# Night versus day plasma metabolites in lean db/m control mice

Lean db/m mice, the controls for the db/db diabetes model, were fed chow ad libitum on a 12:12 light cycle. Plasma was collected at ZT5, in the light or rest phase, and at ZT17, in the dark phase when mice eat. Metabolites were measured by untargeted reversed-phase LC-MS in negative ion mode.

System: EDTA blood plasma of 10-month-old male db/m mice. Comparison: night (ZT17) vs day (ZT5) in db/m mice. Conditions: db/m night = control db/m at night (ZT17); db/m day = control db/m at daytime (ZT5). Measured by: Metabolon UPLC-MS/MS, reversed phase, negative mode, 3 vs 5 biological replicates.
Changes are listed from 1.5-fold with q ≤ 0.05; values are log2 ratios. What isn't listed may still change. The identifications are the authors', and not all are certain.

Of 290 compounds tested, 6 were higher and 6 lower in “db/m night” than in “db/m day”.

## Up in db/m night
compound	log2 fold change	consistent replicates
Sedoheptulose 7-phosphate	+2.3	3/3
4-Hydroxybenzaldehyde	+2.1	3/3
2-Aminophenol sulfate	+1.5	3/3
3-(3-Hydroxyphenyl)propionic acid sulfate	+0.9	3/3
MG 20:2	+0.8	3/3
LPE 18:0	+0.7	3/3

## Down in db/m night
name	log2 fold change	consistent replicates
12-HEPE	-2.4	3/3
14-HDoHE or 17-HDoHE	-2.3	3/3
S-Methylglutathione	-1.9	3/3
Phenol glucuronide	-1.3	3/3
5-Methyluridine	-1.2	3/3
Phenol sulfate	-1.0	3/3

Two omega-3-derived oxylipins, 12-HEPE and 14- or 17-HDoHE, are lower at night. The pentose phosphate pathway intermediate sedoheptulose 7-phosphate is higher.